== TG 18:1_18:1_26:5 ==

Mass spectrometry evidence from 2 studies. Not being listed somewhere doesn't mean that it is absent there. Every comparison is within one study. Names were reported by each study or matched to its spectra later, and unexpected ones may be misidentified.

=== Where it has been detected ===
• MIA PaCa-2 cells (Homo sapiens)  1 study
• PANC-1 cells (Homo sapiens)  1 study
• liver (Mus musculus)  1 study
• blood plasma (Mus musculus)  1 study